**Tmed2 Transmembrane emp24 domain-containing protein 2 in Mus musculus [Q9R0Q3] (entries 1 to 200 of 401)**

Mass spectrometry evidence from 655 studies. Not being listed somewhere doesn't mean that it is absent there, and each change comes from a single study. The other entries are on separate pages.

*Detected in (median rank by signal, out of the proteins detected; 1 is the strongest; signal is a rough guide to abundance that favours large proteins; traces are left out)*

- intestinal crypt (Paneth cell-enriched) | rank 70 of 1000 (1 study)
- orthotopic ovarian tumor | rank 80 of 930 (1 study)
- pancreas | rank 240 of 7000 (3 studies, 200 to 450)
- lacrimal gland | rank 160 of 1500 (1 study)
- Paneth cells (Mus musculus with Salmonella enterica) | rank 280 of 4600 (1 study)
- MIN6 cells | rank 320 of 5600 (2 studies, 200 to 440)
- hematopoietic progenitor cells | rank 350 of 6600 (1 study)
- Paneth cells | rank 320 of 4600 (1 study)
- N9 microglia | rank 390 of 6300 (1 study)
- superior mesenteric artery | rank 260 of 2400 (1 study)
- calvarial osteoblasts | rank 390 of 4800 (1 study)
- bone marrow inflammatory monocytes | rank 500 of 6700 (1 study)
- intestinal epithelial cells | rank 530 of 7300 (1 study)
- primary neurons | rank 630 of 9200 (1 study)
- spinal cord macrophages | rank 620 of 8400 (1 study)
- prostate | rank 380 of 3100 (2 studies, 310 to 450)
- pancreatic islets | rank 540 of 5700 (6 studies, 390 to 1600)
- intestinal smooth muscle | rank 220 of 960 (1 study)
- mini-oocytes | rank 580 of 6000 (1 study)
- cancer-associated fibroblasts | rank 560 of 5500 (1 study)
- intestinal juice | rank 140 of 360 (1 study)
- oocytes and preimplantation embryos | rank 390 of 2600 (1 study)
- IMG microglial cells | rank 680 of 7700 (2 studies, 570 to 800)
- pancreatic cancer organoids | rank 560 of 5100 (1 study)
- colon epithelial cells | rank 570 of 4700 (5 studies, 350 to 2300)
- pancreatic epithelial cells | rank 610 of 5400 (1 study)
- submandibular gland | rank 520 of 3900 (1 study)
- liver-recruited macrophages | rank 570 of 4600 (1 study)
- cultured microglia | rank 700 of 7000 (1 study)
- sperm | rank 560 of 4200 (3 studies, 420 to 1700)
- sublingual gland | rank 550 of 3900 (1 study)
- gonadal white adipose tissue | rank 290 of 1000 (1 study)
- fetal liver HSPCs | rank 570 of 3800 (1 study)
- visceral adipose tissue | rank 910 of 8700 (1 study)
- blood basophils | rank 600 of 3700 (1 study)
- cortical astrocytes | rank 630 of 3900 (2 studies, 440 to 810)
- brain endothelial cells | rank 670 of 4300 (5 studies, 340 to 870)
- small cell lung cancer cells | rank 780 of 5700 (1 study)
- stomach | rank 910 of 7700 (3 studies, 810 to 1100)
- forebrain excitatory neurons | rank 710 of 4700 (1 study)
- granulosa cells | rank 590 of 3200 (1 study)
- subcutaneous adipose tissue | rank 990 of 8700 (1 study)
- lineage-negative bone marrow cells | rank 680 of 4000 (1 study)
- T cells | rank 840 of 6100 (3 studies, 450 to 1400)
- BV-2 cells | rank 850 of 6100 (4 studies, 750 to 1200)
- muscle stem cells | rank 840 of 5900 (2 studies, 130 to 1500)
- alveolar macrophages | rank 710 of 4000 (1 study)
- intestinal villus | rank 360 of 1000 (1 study)
- proximal colon | rank 890 of 5900 (1 study)
- pericytes | rank 820 of 5000 (1 study)
- skin fibroblasts | rank 850 of 5400 (1 study)
- Hoxb8-derived neutrophils | rank 720 of 3900 (1 study)
- gonadal adipose tissue | rank 940 of 6400 (1 study)
- peritoneal macrophages | rank 980 of 6800 (1 study)
- liver sinusoidal endothelial cells | rank 960 of 6500 (1 study)
- embryo head | rank 1000 of 7400 (1 study)
- forepaw | rank 730 of 3500 (1 study)
- aortic root | rank 620 of 2400 (1 study)
- dorsal root ganglion | rank 1100 of 7900 (3 studies, 420 to 1200)
- ileum | rank 990 of 6100 (1 study)
- thoracic aorta | rank 1100 of 7900 (1 study)
- spermatocytes | rank 1100 of 7000 (1 study)
- gonadal white adipocytes | rank 1100 of 7600 (1 study)
- mixed forebrain culture | rank 740 of 3300 (1 study)
- round spermatids | rank 1000 of 6100 (2 studies, 650 to 1400)
- distal colon | rank 1000 of 6000 (1 study)
- large intestine | rank 1100 of 7300 (1 study)
- bone marrow monocytes | rank 840 of 4100 (1 study)
- gastric epithelial cells | rank 870 of 4400 (1 study)
- paw skin | rank 1100 of 6900 (2 studies, 990 to 1300)
- nucleus pulposus | rank 890 of 4300 (1 study)
- Hoxb8-FL cells | rank 710 of 2600 (1 study)
- small intestine epithelium | rank 910 of 4200 (2 studies, 640 to 1200)
- small intestine | rank 1100 of 6000 (2 studies, 790 to 1400)
- spinal cord | rank 1000 of 5300 (2 studies, 930 to 1100)
- Neuro-2a cells | rank 1000 of 5200 (4 studies, 880 to 2300)
- bone marrow-derived macrophages (Mus musculus with Mycobacterium avium) | rank 660 of 2100 (1 study)
- cortical thymic epithelial cells | rank 780 of 2900 (1 study)
- MEF cells | rank 1000 of 5100 (1 study)
- hippocampal CA pyramidal cell layer | rank 910 of 3800 (1 study)
- γδT17 cells | rank 1200 of 6100 (1 study)
- NIH-3T3 cells | rank 1100 of 5300 (6 studies, 810 to 3100)
- oocytes | rank 680 of 2000 (5 studies, 340 to 2100)
- sciatic nerve | rank 1200 of 6400 (5 studies, 650 to 2900)
- podocytes | rank 1100 of 5500 (2 studies, 640 to 1600)
- spleen | rank 1300 of 7000 (10 studies, middle half 1000 to 1800)
- tibialis anterior muscle | rank 840 of 3000 (1 study)
- full-grown oocytes | rank 960 of 3800 (2 studies, 510 to 1400)
- retina | rank 1000 of 4500 (10 studies, middle half 820 to 1100)
- back skin dermis | rank 680 of 1900 (1 study)
- embryonic fibroblasts | rank 1100 of 4800 (24 studies, middle half 770 to 1700)
- thymus | rank 1400 of 7800 (3 studies, 1200 to 2100)
- C2C12 cells | rank 1200 of 6100 (2 studies, 880 to 1600)
- KP-1 cells | rank 980 of 3600 (1 study)
- RAW264.7 cells | rank 1100 of 4900 (3 studies, 900 to 2600)
- intestinal organoids | rank 1100 of 4600 (3 studies, 1000 to 1200)
- middle cerebral artery | rank 540 of 1100 (1 study)
- diaphragm | rank 1300 of 6100 (1 study)
- microglia | rank 1200 of 5600 (10 studies, middle half 670 to 1600)
- glomerulus | rank 1200 of 5100 (2 studies, 1100 to 1300)
- bEnd.3 cells | rank 1200 of 5300 (2 studies, 940 to 1500)
- epididymal white adipose tissue | rank 1200 of 5500 (4 studies, 230 to 1600)
- C2C12 myotubes | rank 1000 of 3700 (4 studies, 250 to 1600)
- GT1-7 cells | rank 1000 of 3700 (1 study)
- CD4+ T cells | rank 1400 of 6600 (8 studies, middle half 1000 to 2200)
- hepatocytes | rank 1400 of 7100 (2 studies, 1000 to 1800)
- kidney | rank 1200 of 5100 (25 studies, middle half 1000 to 1700)
- B16 cells | rank 1300 of 5600 (1 study)
- intestine | rank 1300 of 6000 (4 studies, 890 to 2600)
- aortic arch | rank 700 of 1700 (1 study)
- cortical cultures (Mus musculus with Human alphaherpesvirus 1) | rank 1100 of 4100 (1 study)
- spinal cord stem cell cultures | rank 1200 of 4900 (1 study)
- mesangial cells | rank 1000 of 3500 (1 study)
- skin | rank 910 of 2600 (4 studies, 610 to 1400)
- lymph node fibroblastic reticular cells | rank 930 of 2800 (1 study)
- 2-cell embryo | rank 840 of 2200 (1 study)
- testis | rank 1400 of 5900 (7 studies, 690 to 1800)
- liver | rank 1300 of 5100 (79 studies, middle half 1100 to 1800)
- bone marrow | rank 1600 of 7600 (2 studies, 1200 to 2000)
- brown adipose tissue | rank 1200 of 4600 (9 studies, middle half 1200 to 1400)
- MutuDC cells | rank 1400 of 6400 (1 study)
- KPK cells | rank 1100 of 3700 (1 study)
- lung fibroblasts | rank 1500 of 7100 (1 study)
- spinal cord neural stem cells | rank 1300 of 5400 (1 study)
- cortical GFP-negative cells | rank 1100 of 3900 (2 studies, 1100 to 1200)
- ear dermis | rank 810 of 2000 (1 study)
- cortical cultures | rank 1200 of 4200 (1 study)
- dentate gyrus granule cell layer | rank 1100 of 3700 (1 study)
- colon | rank 1100 of 3400 (11 studies, middle half 730 to 1400)
- 8-cell embryo | rank 920 of 2400 (1 study)
- extensor digitorum longus muscle | rank 1100 of 3400 (2 studies)
- glomerular endothelial cells | rank 1200 of 4000 (1 study)
- MPC3 cells | rank 950 of 2500 (1 study)
- bone marrow-derived dendritic cells (Mus musculus with Murine coronavirus) | rank 960 of 2600 (1 study)
- LLC cells | rank 1400 of 5500 (1 study)
- iKras PDAC cells | rank 1400 of 5100 (1 study)
- lung | rank 1500 of 5700 (16 studies, middle half 950 to 2500)
- Y1 cells | rank 1100 of 3400 (1 study)
- heart left ventricle | rank 1400 of 5000 (3 studies, 1400 to 2500)
- TtT/GF cells | rank 860 of 2000 (1 study)
- splenic red pulp macrophages | rank 1600 of 6400 (1 study)
- muscle satellite cells | rank 1000 of 2700 (1 study)
- CD8+ T cells | rank 1600 of 6600 (13 studies, middle half 820 to 1800)
- kidney medullary cells | rank 1300 of 4200 (1 study)
- preosteoclasts | rank 1500 of 5600 (1 study)
- muscle | rank 1200 of 3500 (2 studies, 920 to 1400)
- glomeruli | rank 2000 of 9700 (1 study)
- quadriceps muscle | rank 1200 of 3700 (2 studies, 1100 to 1300)
- natural killer cells | rank 1400 of 4600 (1 study)
- leukemia stem cells | rank 1600 of 6100 (2 studies, 1100 to 2100)
- CLU177 cells | rank 1300 of 4100 (1 study)
- heart | rank 1300 of 4100 (21 studies, middle half 1100 to 2000)
- fibroblasts | rank 1600 of 6400 (2 studies, 980 to 2300)
- back skin | rank 1200 of 3600 (1 study)
- somites | rank 1800 of 7500 (1 study)
- blood progenitor cells | rank 1900 of 8300 (1 study)
- dorsal root ganglion macrophages | rank 890 of 1900 (1 study)
- tenocytes | rank 1600 of 6200 (1 study)
- anterior presomitic mesoderm | rank 1800 of 7500 (1 study)
- cortical projection neurons | rank 790 of 1400 (1 study)
- activated CD4+ T cells | rank 1400 of 4600 (2 studies, 1300 to 1500)
- 4-cell embryo | rank 950 of 2000 (1 study)
- small mesenteric artery | rank 690 of 1100 (1 study)
- jejunum | rank 1600 of 5400 (3 studies, 1400 to 1600)
- pre-B cells | rank 1200 of 3100 (1 study)
- thalamus | rank 2000 of 8800 (1 study)
- AML12 cells | rank 1600 of 5800 (2 studies, 1500 to 1700)
- pancreatic cancer cells | rank 1800 of 7100 (1 study)
- hippocampal neurons | rank 1800 of 7300 (2 studies, 1500 to 2200)
- head | rank 1600 of 5800 (1 study)
- Hoxb8 progenitor cells | rank 1500 of 4800 (1 study)
- cardiomyocytes | rank 1600 of 5800 (2 studies, 380 to 2900)
- NCU10K cells | rank 1300 of 3600 (1 study)
- mast cells | rank 1800 of 6600 (1 study)
- bone marrow-derived dendritic cells | rank 1200 of 2900 (2 studies, 890 to 1500)
- T-cell blasts | rank 1400 of 4100 (1 study)
- kidney (Mus musculus with Mouse kidney parvovirus) | rank 1000 of 2100 (1 study)
- Hepa 1-6 cells | rank 1700 of 6100 (2 studies, 1200 to 2300)
- colon (Mus musculus with Citrobacter rodentium) | rank 1500 of 4700 (1 study)
- activated T cells | rank 1100 of 2300 (1 study)
- aorta | rank 1400 of 4000 (4 studies, 790 to 1900)
- metaphase II oocytes | rank 910 of 1600 (1 study)
- peritoneal exudate cells | rank 1600 of 4700 (1 study)
- Th2 cells | rank 1900 of 7200 (2 studies, 1400 to 2500)
- primary myoblasts | rank 1600 of 5000 (2 studies, 1200 to 2100)
- NSC-34 cells | rank 1800 of 6300 (1 study)
- soleus muscle | rank 1600 of 4800 (5 studies, 1100 to 1700)
- lung tumor | rank 1600 of 5000 (2 studies, 920 to 2300)
- cecum | rank 1500 of 4200 (1 study)
- Th17 cells | rank 1600 of 4600 (2 studies, 1400 to 1800)
- posterior presomitic mesoderm | rank 2000 of 7400 (1 study)
- morula | rank 1300 of 3300 (1 study)
- cultured hippocampal neurons | rank 1600 of 4400 (1 study)
- Ba/F3 cells | rank 1700 of 4900 (3 studies, 1300 to 1900)
- bone marrow-derived macrophages | rank 1400 of 3600 (11 studies, middle half 1100 to 2200)
- cortico-hippocampal neurons | rank 1500 of 3800 (1 study)
- skeletal muscle fibers | rank 1000 of 1800 (1 study)
- gastruloids | rank 1700 of 5000 (1 study)
- ovary | rank 2000 of 6900 (2 studies, 1700 to 2200)
- cerebral microvessels | rank 1100 of 2300 (1 study)